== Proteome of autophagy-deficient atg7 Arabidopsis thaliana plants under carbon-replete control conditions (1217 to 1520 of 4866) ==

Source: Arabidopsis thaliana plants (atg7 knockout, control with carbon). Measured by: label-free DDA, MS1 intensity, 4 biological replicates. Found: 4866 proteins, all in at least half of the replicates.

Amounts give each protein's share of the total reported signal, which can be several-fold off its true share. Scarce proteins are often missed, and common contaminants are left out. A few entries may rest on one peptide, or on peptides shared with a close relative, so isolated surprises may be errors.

gene name	protein id	description	share (ppm)
TAT	Q9LVY1	Tyrosine aminotransferase	96
RBP45A	Q9FPJ8	Polyadenylate-binding protein RBP45A	96
AVP1	P31414	Pyrophosphate-energized vacuolar membrane proton pump 1	96
AT5G08570.3	AT5G08570.3		96
FER3	Q9LYN2	Ferritin-3, chloroplastic	96
ENODL15	Q9SZ51	Early nodulin-like protein 15	95
At3g62120	Q9M1R2	Proline--tRNA ligase, cytoplasmic	95
UGT74C1	Q9SKC1	UDP-glycosyltransferase 74C1	95
At2g47970	O82264	NPL4-like protein 2	95
CAD7	Q02971	Cinnamyl alcohol dehydrogenase 7	95
UGT85A2	Q9ZWJ3	UDP-glycosyltransferase 85A2	95
VAC14	Q9ZU97	Protein VAC14 homolog	94
RABA2C	Q96283	Ras-related protein RABA2c	94
AHASS1	Q93YZ7	Acetolactate synthase small subunit 1, chloroplastic	94
EDD1	Q8L785	Glycine--tRNA ligase, chloroplastic/mitochondrial 2	94
RPP1B	O23095	Large ribosomal subunit protein P1z	94
MORC3	F4JPP0	Protein MICRORCHIDIA 3	94
At1g78830	Q9ZVA2	EP1-like glycoprotein 2	94
CBBY	Q94K71	CBBY-like protein	93
KDSA1	Q9AV97	2-dehydro-3-deoxyphosphooctonate aldolase 1	93
At1g56580	AT1G56580	SMALLER WITH VARIABLE BRANCHES	93
ENODL14	Q9SK27	Early nodulin-like protein 14	93
At5g65750	AT5G65750	2-oxoglutarate dehydrogenase, E1 component	93
ATPC1	Q01908	ATP synthase gamma chain 1, chloroplastic	93
FBA4	F4KGQ0	Fructose-bisphosphate aldolase 4, cytosolic	93
BETAB-AD	Q9SUS3	Beta-adaptin-like protein B	93
TOC159	O81283	Translocase of chloroplast 159, chloroplastic	93
PAT	Q9SIE1	Bifunctional aspartate aminotransferase and glutamate/aspartate-prephenate aminotransferase	92
At3g26720	P94078	Alpha-mannosidase At3g26720	92
AT5G38530.1	AT5G38530.1	tryptophan synthase beta type 2	92
At3g02730	Q9XFH8	Thioredoxin F1, chloroplastic	92
LHCB4.1	Q07473	Chlorophyll a-b binding protein CP29.1, chloroplastic	92
PSAT2	Q9SHP0	Phosphoserine aminotransferase 2, chloroplastic	92
EIF4A3	Q94A52	Eukaryotic initiation factor 4A-III homolog	92
FYPP3	Q9LHE7	Phytochrome-associated serine/threonine-protein phosphatase 3	91
TIC40	Q9FMD5	Protein TIC 40, chloroplastic	91
At3g02770	Q9M8R9	Putative 4-hydroxy-4-methyl-2-oxoglutarate aldolase 1	91
At3g63540	P82658	Thylakoid lumenal 19 kDa protein, chloroplastic	91
At5g58490	AT5G58490	NAD-dependent epimerase/dehydratase domain-containing protein	91
AT2G26740.1	AT2G26740.1	soluble epoxide hydrolase	91
RNJ	Q84W56	Ribonuclease J	90
At2g44640	AT2G44640	Expressed protein	90
NAGK	Q9SCL7	Acetylglutamate kinase, chloroplastic	90
IMDH2	P93832	3-isopropylmalate dehydrogenase 2, chloroplastic	90
RBP45B	Q9SAB3	Polyadenylate-binding protein RBP45B	90
PER69	Q96511	Peroxidase 69	89
PSAF	Q9SHE8	Photosystem I reaction center subunit III, chloroplastic	89
UBA2	P92974	Ubiquitin-activating enzyme E1 2	89
SBE2.2	Q9LZS3	1,4-alpha-glucan-branching enzyme 2-2, chloroplastic/amyloplastic	89
ASA1	P32068	Anthranilate synthase alpha subunit 1, chloroplastic	89
RPL9D	Q9SZX9	Large ribosomal subunit protein uL6x	88
PIP	P93732	Proline iminopeptidase	88
clpP1	P56772	Chloroplastic ATP-dependent Clp protease proteolytic subunit 1	88
RPL27B	Q8LCL3	Large ribosomal subunit protein eL27y	87
4CLL7	Q9M0X9	4-coumarate--CoA ligase-like 7	87
GWD3	Q6ZY51	Phosphoglucan, water dikinase, chloroplastic	87
atpF	P56759	ATP synthase subunit b, chloroplastic	87
GRF7	Q96300	14-3-3-like protein GF14 nu	87
GSTU26	Q9SHH8	Glutathione S-transferase U26	87
RPL31A	Q9SLL7	Large ribosomal subunit protein eL31z	87
EMB2768	Q9M876	Tyrosine--tRNA ligase, chloroplastic/mitochondrial	86
At5g47570	Q9FGK0	NADH dehydrogenase [ubiquinone] 1 beta subcomplex subunit 8, mitochondrial	86
TL17	P81760	Thylakoid lumenal 17.4 kDa protein, chloroplastic	86
HSP70-16	Q9SAB1	Heat shock 70 kDa protein 16	86
PFK4	Q9FKG3	ATP-dependent 6-phosphofructokinase 4, chloroplastic	85
At3g54400	AT3G54400	Peptidase A1 domain-containing protein	85
OMR1	Q9ZSS6	Threonine dehydratase biosynthetic, chloroplastic	85
At2g24580	Q9SJA7	Probable sarcosine oxidase	85
At5g37475	AT5G37475	Eukaryotic translation initiation factor 3 subunit J	85
RPL14A	Q9SIM4	Large ribosomal subunit protein eL14z	85
NRP1	Q9CA59	NAP1-related protein 1	85
At1g05350	O23034	Ubiquitin-like modifier-activating enzyme 5	85
At5g47030	Q96252	ATP synthase subunit delta', mitochondrial	85
PSBO2	Q9S841	Oxygen-evolving enhancer protein 1-2, chloroplastic	85
MSR4	P54150	Peptide methionine sulfoxide reductase A4, chloroplastic	84
RPS6	Q8VY91	Small ribosomal subunit protein bS6c	84
RPN9B	Q8GYA6	26S proteasome non-ATPase regulatory subunit 13 homolog B	84
RBOHJ	Q9LZU9	Putative respiratory burst oxidase homolog protein J	84
At2g35410	AT2G35410	Putative chloroplast RNA binding protein	84
TIC22	Q9SZB2	Protein TIC 22, chloroplastic	84
PIN1	Q9SL42	Peptidyl-prolyl cis-trans isomerase Pin1	84
CATHB3	Q94K85	Cathepsin B-like protease 3	83
ERF1-3	P35614	Eukaryotic peptide chain release factor subunit 1-3	83
At1g55090	Q9C723	Glutamine-dependent NAD(+) synthetase	83
EFTS	Q5XF75	Elongation factor Ts, mitochondrial	83
At2g25280	AT2G25280	Protein MEMO1	83
At1g22410	AT1G22410	Phospho-2-dehydro-3-deoxyheptonate aldolase	83
At5g39570	Q9FKA5	Uncharacterized protein At5g39570	83
GLCNAC1PUT1	Q940S3	UDP-N-acetylglucosamine diphosphorylase 1	82
PUMP1	O81845	Mitochondrial uncoupling protein 1	82
QPT	Q9ZU32	Nicotinate-nucleotide pyrophosphorylase [carboxylating], chloroplastic	82
At5g47190	Q8RXX5	Large ribosomal subunit protein bL19cy	82
At4g17560	Q8W463	Large ribosomal subunit protein bL19cz	82
MSRB5	Q9ZS91	Peptide methionine sulfoxide reductase B5	82
At2g40290	Q9SIZ2	Eukaryotic translation initiation factor 2 subunit alpha homolog	82
At4g17830	Q9C5C4	Acetylornithine deacetylase	82
At2g44310	AT2G44310	(thale cress) hypothetical protein	82
At5g36230	AT5G36230	ARM repeat superfamily protein	82
CLPR4	Q8LB10	ATP-dependent Clp protease proteolytic subunit-related protein 4, chloroplastic	82
At5g52840	Q9FLX7	Probable NADH dehydrogenase [ubiquinone] 1 alpha subcomplex subunit 5, mitochondrial	82
IGMT4	Q9LPU8	Indole glucosinolate O-methyltransferase 4	81
LTP5	Q9XFS7	Non-specific lipid-transfer protein 5	81
HSK	Q8L7R2	Homoserine kinase	81
At1g06550	Q9SHJ8	3-hydroxyisobutyryl-CoA hydrolase-like protein 5	81
NTF2	Q9FME2	Nuclear transport factor 2	81
At2g14290	Q9ZQ60	F-box protein At2g14290	81
CCR1	Q9S9N9	Cinnamoyl-CoA reductase 1	81
At5g19370	Q93WI0	Rhodanese-like/PpiC domain-containing protein 12, chloroplastic	81
ABCF1	Q9FJH6	ABC transporter F family member 1	81
At3g12050	AT3G12050	Uncharacterized protein At3g12050	80
PROC1	P54904	Pyrroline-5-carboxylate reductase	80
At4g36195	AT4G36195	Prolyl carboxypeptidase like protein	80
RPL28	O22795	Large ribosomal subunit protein bL28c	80
CYP38	Q9SSA5	Peptidyl-prolyl cis-trans isomerase CYP38, chloroplastic	80
ISPF	Q9CAK8	2-C-methyl-D-erythritol 2,4-cyclodiphosphate synthase, chloroplastic	80
TOC75-3	Q9STE8	Protein TOC75-3, chloroplastic	80
SHM2	Q94C74	Serine hydroxymethyltransferase 2, mitochondrial	80
FKBP13	Q9SCY2	Peptidyl-prolyl cis-trans isomerase FKBP13, chloroplastic	80
PIP1-2	Q06611	Aquaporin PIP1-2	80
UGT78D1	Q9S9P6	Flavonol-3-O-rhamnosyltransferase	79
ECT2	Q9LJE5	YTH domain-containing protein ECT2	79
AT5G59613.2	AT5G59613.2		79
petD	P56774	Cytochrome b6-f complex subunit 4	79
AT4G16450.1	AT4G16450.1		79
UEV1D	Q9SVD7	Ubiquitin-conjugating enzyme E2 variant 1D	79
AT5G26260.1	AT5G26260.1		79
VAMP722	P47192	Vesicle-associated membrane protein 722	79
FLA1	Q9FM65	Fasciclin-like arabinogalactan protein 1	79
RPL5B	P49227	Large ribosomal subunit protein uL18y	79
BGLU22	Q9C8Y9	Beta-glucosidase 22	79
At3g57890	AT3G57890	TBCC domain-containing protein 1	79
LHCB4.2	Q9XF88	Chlorophyll a-b binding protein CP29.2, chloroplastic	78
rps14	P56804	Small ribosomal subunit protein uS14c	78
DPE1	Q9LV91	4-alpha-glucanotransferase DPE1, chloroplastic/amyloplastic	78
CAT1	Q96528	Catalase-1	78
At2g38770	AT2G38770	MOS4-ASSOCIATED COMPLEX 7, EMBRYO DEFECTIVE 2765	78
OPR3	Q9FUP0	12-oxophytodienoate reductase 3	78
RANBP1B	Q8RWG8	Ran-binding protein 1 homolog b	78
ITPK4	O80568	Inositol 1,3,4-trisphosphate 5/6-kinase 4	77
AAO2	Q7G192	Indole-3-acetaldehyde oxidase	77
UAH	Q8VXY9	Ureidoglycolate hydrolase	77
ATP4	Q04613	ATP synthase protein MI25	77
PP2AA2	Q38950	Serine/threonine-protein phosphatase 2A 65 kDa regulatory subunit A beta isoform	76
At5g17530	AT5G17530	phosphoglucomutase (alpha-D-glucose-1,6-bisphosphate-dependent)	76
GAMMACAL1	Q9FMV1	Gamma carbonic anhydrase-like 1, mitochondrial	76
JAL33	O04311	Jacalin-related lectin 33	76
MRF3	Q8W4Q4	MA3 DOMAIN-CONTAINING TRANSLATION REGULATORY FACTOR 3	76
MES2	O80476	Methylesterase 2	76
EMB86	Q9FFC7	Alanine--tRNA ligase, chloroplastic/mitochondrial	76
AE7	Q9C9G6	Protein AE7	76
At4g27640	AT4G27640	importin-beta 4	75
RPL19B	Q9LUQ6	Large ribosomal subunit protein eL19z	75
SPP	Q9FIH8	Stromal processing peptidase, chloroplastic	75
At3g04600	Q9SR15	Tryptophan--tRNA ligase, cytoplasmic	75
At4g29700	AT4G29700	Uncharacterized protein	75
PPC3-1.2	Q9SIU8	Probable protein phosphatase 2C 20	75
RPL18AC	Q9LUD4	Large ribosomal subunit protein eL20x	75
At5g64460	Q9FGF0	Phosphoglycerate mutase-like protein 1	75
GDPDL1	Q7Y208	Glycerophosphodiester phosphodiesterase GDPDL1	75
PTP1	O82656	Protein-tyrosine-phosphatase PTP1	75
PRXQ	Q9LU86	Peroxiredoxin Q, chloroplastic	75
At2g35010	O64764	Thioredoxin O1, mitochondrial	75
PAT1	Q02166	Anthranilate phosphoribosyltransferase, chloroplastic	75
AAE7	Q8VZF1	Acetate/butyrate--CoA ligase AAE7, peroxisomal	75
CAND1	Q8L5Y6	Cullin-associated NEDD8-dissociated protein 1	75
SBT1.7	O65351	Subtilisin-like protease SBT1.7	75
CDA1	O65896	Cytidine deaminase 1	75
At3g60450	AT3G60450	Phosphoglycerate mutase family protein	75
XYL1	Q9S7Y7	Alpha-xylosidase 1	75
RPS5A	Q9ZUT9	Small ribosomal subunit protein uS7z	74
At5g19860	AT5G19860	Uncharacterized protein	74
YMF19	P93303	ATP synthase protein YMF19	74
psbC	P56778	Photosystem II CP43 reaction center protein	74
TPS9	Q9LRA7	Probable alpha,alpha-trehalose-phosphate synthase [UDP-forming] 9	74
BSL2	Q9SJF0	Serine/threonine-protein phosphatase BSL2	74
AIM1	Q9ZPI6	Peroxisomal fatty acid beta-oxidation multifunctional protein AIM1	74
TOL1	Q9LFL3	TOM1-like protein 1	74
PK	Q8W1X2	Pyridoxal kinase	74
FTSZ2-1	O82533	Cell division protein FtsZ homolog 2-1, chloroplastic	73
MCCB	Q9LDD8	Methylcrotonoyl-CoA carboxylase beta chain, mitochondrial	73
SDH5	Q9SX77	Succinate dehydrogenase subunit 5, mitochondrial	73
ILA	F4I893	Protein ILITYHIA	73
SEC24B	Q9M291	Protein transport protein SEC24 B	73
At4g33760	F4JJT9	Aspartate--tRNA ligase, chloroplastic/mitochondrial	72
PLAT1	O65660	PLAT domain-containing protein 1	72
At5g06060	Q9LHT0	Tropinone reductase homolog At5g06060	72
At3g11930	AT3G11930	UspA domain-containing protein	72
RPP2D	Q9LXM8	Large ribosomal subunit protein P2w	72
CLMP1	O48802	Protein CLMP1	72
At4g30620	Q9M098	Nucleoid-associated protein At4g30620, chloroplastic	72
atpE	P09468	ATP synthase epsilon chain, chloroplastic	71
HO1	O48782	Heme oxygenase 1, chloroplastic	71
At1g76010	AT1G76010	Uncharacterized protein At1g76010	71
CUL1	Q94AH6	Cullin-1	71
PRP39-1	Q93ZR3	Pre-mRNA-processing factor 39-1	71
LHCA2	Q9SYW8	Photosystem I chlorophyll a/b-binding protein 2, chloroplastic	71
DHDPS1	Q9LZX6	4-hydroxy-tetrahydrodipicolinate synthase 1, chloroplastic	71
At1g52730	AT1G52730	Serine-threonine kinase receptor-associated protein	71
VHA-a3	Q8W4S4	V-type proton ATPase subunit a3	71
FER4	Q9S756	Ferritin-4, chloroplastic	70
DRG1	Q9LQK0	Developmentally-regulated G-protein 1	70
TIM9	Q9XGX9	Mitochondrial import inner membrane translocase subunit TIM9	70
petA	P56771	Cytochrome f	70
At5g47840	Q9FIJ7	Adenylate kinase 2, chloroplastic	70
PYR1	O49686	Abscisic acid receptor PYR1	70
SBT2.2	Q9SUN6	Subtilisin-like protease SBT2.2	70
ZDS1	Q38893	Zeta-carotene desaturase, chloroplastic/chromoplastic	70
OPR1	Q8LAH7	12-oxophytodienoate reductase 1	70
FPGS1	F4K2A1	Folylpolyglutamate synthase	70
At3g06610	AT3G06610	DNA-binding enhancer protein-like protein	70
NAPRT1	Q8RWM2	Nicotinate phosphoribosyltransferase 1	70
PYRD	Q8GWP5	Riboflavin biosynthesis protein PYRD, chloroplastic	70
RPS14C	P42036	Small ribosomal subunit protein uS11x	70
At3g15020	Q9LKA3	Malate dehydrogenase 2, mitochondrial	69
LOX1	Q06327	Linoleate 9S-lipoxygenase 1	69
FKBP16-3	O22870	Peptidyl-prolyl cis-trans isomerase FKBP16-3, chloroplastic	69
MRSA2	Q9LY15	Peptide methionine sulfoxide reductase A2	69
PATL4	Q94C59	Patellin-4	69
PUB1	Q9LF41	Probable ubiquitin conjugation factor E4	69
At5g13850	Q6ICZ8	Nascent polypeptide-associated complex subunit alpha-like protein 3	69
IMPA1	Q96321	Importin subunit alpha-1	69
VIPP1	O80796	Membrane-associated protein VIPP1, chloroplastic	69
VTE3	Q9LY74	2-methyl-6-phytyl-1,4-hydroquinone methyltransferase, chloroplastic	69
CSN3	Q8W575	COP9 signalosome complex subunit 3	69
CCT6B	Q8L7N0	T-complex protein 1 subunit zeta 2	69
At1g14210	AT1G14210	Uncharacterized protein	68
NSP5	Q93XW5	Thiohydroximate-O-sulfate sulfur/sulfate-lyase (nitrile-forming) NSP5	68
At1g33040	Q8LGC6	Nascent polypeptide-associated complex subunit alpha-like protein 5	68
UBP12	Q9FPT1	Ubiquitin C-terminal hydrolase 12	68
IPS3	Q9LX12	Probable inositol 3-phosphate synthase isozyme 3	68
PIRL9	Q8VYG9	Plant intracellular Ras-group-related LRR protein 9	68
DELTA-OAT	Q9FNK4	Ornithine aminotransferase, mitochondrial	68
At4g30310	AT4G30310	FGGY carbohydrate kinase domain-containing protein	68
4CL1	Q42524	4-coumarate--CoA ligase 1	68
PMK	Q9C6T1	Phosphomevalonate kinase, peroxisomal	68
At1g14960	AT1G14960	(thale cress) hypothetical protein	68
At1g09150	AT1G09150	(thale cress) hypothetical protein	67
CAO	O22265	Signal recognition particle 43 kDa protein, chloroplastic	67
AOC4	Q93ZC5	Allene oxide cyclase 4, chloroplastic	67
ITPK1	Q9SBA5	Inositol-tetrakisphosphate 1-kinase 1	67
At3g20790	AT3G20790	NAD(P)-binding Rossmann-fold superfamily protein	67
GLYR2	F4I907	Glyoxylate/succinic semialdehyde reductase 2, chloroplastic	67
EMB2247	F4KE63	Valine--tRNA ligase, chloroplastic/mitochondrial 2	67
RD19A	P43296	Cysteine protease RD19A	66
TOPP2	P48482	Serine/threonine-protein phosphatase PP1 isozyme 2	66
HIR3	Q9SRH6	Hypersensitive-induced response protein 3	66
GLX2-2	O24496	Hydroxyacylglutathione hydrolase cytoplasmic	66
At5g53140	Q94AT1	Probable protein phosphatase 2C 76	66
MPK6	Q39026	Mitogen-activated protein kinase 6	66
GAMMACA3	Q94AU7	Gamma carbonic anhydrase 3, mitochondrial	66
At4g29680	AT4G29680	Alkaline-phosphatase-like family protein	66
OVA5	Q9LJE2	Lysine--tRNA ligase, chloroplastic/mitochondrial	66
rpl23-A	P61845	Large ribosomal subunit protein uL23cz/uL23cy	66
SBT1.4	Q9LVJ1	Subtilisin-like protease SBT1.4	66
PYL1	Q8VZS8	Abscisic acid receptor PYL1	66
At4g37340	AT4G37340	cytochrome P450, family 81, subfamily D, polypeptide 3	65
VHA-d2	Q9LHA4	V-type proton ATPase subunit d2	65
PSRP5	Q9LER7	Large ribosomal subunit protein cL37	65
IGMT5	Q9SRD4	Indole glucosinolate O-methyltransferase 5	65
MIK2	Q8VZG8	MDIS1-interacting receptor like kinase 2	65
NIFS1	O49543	Cysteine desulfurase, mitochondrial	65
COX6B-1	Q9S7L9	Cytochrome c oxidase subunit 6b-1	65
CSN6A	Q8W206	COP9 signalosome complex subunit 6a	65
UGT74F2	O22822	UDP-glycosyltransferase 74F2	65
At1g51160	AT1G51160	Trafficking protein particle complex subunit	65
At4g39280	Q9T034	Phenylalanine--tRNA ligase alpha subunit, cytoplasmic	65
UCRQ-1	Q9SG91	Cytochrome b-c1 complex subunit 8-1, mitochondrial	65
At5g12110	Q84WM9	Elongation factor 1-beta 1	64
FRO1	Q9FJW4	NADH dehydrogenase [ubiquinone] iron-sulfur protein 4, mitochondrial	64
DJ1E	Q9ZV19	DJ-1 protein homolog E	64
UGT72B1	Q9M156	UDP-glycosyltransferase 72B1	64
LHCA4	P27521	Chlorophyll a-b binding protein 4, chloroplastic	64
PSB28	Q8W0Y8	Photosystem II reaction center PSB28 protein, chloroplastic	64
At4g18810	AT4G18810	NAD(P)-binding Rossmann-fold superfamily protein	64
AT1G48860.1	AT1G48860.1	5-enolpyruvylshikimate-3-phosphate synthase	64
HSP90-4	O03986	Heat shock protein 90-4	64
TPT	Q9ZSR7	Triose phosphate/phosphate translocator TPT, chloroplastic	64
4CLL5	Q84P21	Peroxisomal OPC-8:0-CoA ligase 1	64
WPP2	Q9C500	WPP domain-containing protein 2	63
GGAT2	Q9S7E9	Glutamate--glyoxylate aminotransferase 2	63
At1g54220	Q5M729	Dihydrolipoyllysine-residue acetyltransferase component 3 of pyruvate dehydrogenase complex, mitochondrial	63
FKBP15-1	Q38935	Peptidyl-prolyl cis-trans isomerase FKBP15-1	63
EIF(ISO)4E	O04663	Eukaryotic translation initiation factor isoform 4E	63
CAD1	Q9CAI3	Probable cinnamyl alcohol dehydrogenase 1	63
AT5G08540.1	AT5G08540.1		63
MTK	Q9C6D2	Methylthioribose kinase	63
LCMT1	Q8VY08	Leucine carboxyl methyltransferase 1 homolog	62
GRXS12	Q8LBS4	Monothiol glutaredoxin-S12, chloroplastic	62
At2g34040	AT2G34040	Apoptosis inhibitory protein 5 (API5)	62
UKL2	Q9LK34	Uridine/cytidine kinase UKL1, chloroplastic	62
GDPDL3	Q9SZ11	Glycerophosphodiester phosphodiesterase GDPDL3	62
PMRT15	Q8GWT4	Protein arginine N-methyltransferase 1.5	62
SOT17	Q9FZ80	Cytosolic sulfotransferase 17	62
CPK11	Q39016	Calcium-dependent protein kinase 11	62
RPS13B	P59224	Small ribosomal subunit protein uS15y	62
PSAG	Q9S7N7	Photosystem I reaction center subunit V, chloroplastic	62
OTU2	Q9LPT6	OVARIAN TUMOR DOMAIN-containing deubiquitinating enzyme 2	62
At1g29850	AT1G29850	Programmed Cell Death protein 5	62
At3g45190	AT3G45190	SIT4 phosphatase-associated family protein	62
VCS	Q9LTT8	Enhancer of mRNA-decapping protein 4	62
At5g61510	AT5G61510	Probable quinone oxidoreductase	61
STY46	F4JTP5	Serine/threonine-protein kinase STY46	61
RPL10AC	P59231	Large ribosomal subunit protein uL1x	61
AT4G00860.1	AT4G00860.1	Arabidopsis thaliana ozone-induced protein 1	61